# Zea mays Extensin-like protein (LOC100273254) [B4FU15]

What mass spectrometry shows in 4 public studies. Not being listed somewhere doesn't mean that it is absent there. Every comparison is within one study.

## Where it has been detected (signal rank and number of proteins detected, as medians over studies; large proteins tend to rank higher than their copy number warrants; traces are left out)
• leaf (Zea mays with Bipolaris maydis)  no. 140 of 680 (1 study)
• leaf  no. 680 of 1500 (2 studies, 520 to 830)

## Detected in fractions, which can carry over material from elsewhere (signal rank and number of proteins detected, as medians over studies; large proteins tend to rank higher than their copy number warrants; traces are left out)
• leaf, depleted of abundant proteins  no. 420 of 2100 (1 study)

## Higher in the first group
• low nitrogen (10% N) vs high nitrogen (100% N) [leaves of popcorn inbred line P2 (high nitrogen use efficiency) at V6 stage]: 2-fold (n=3)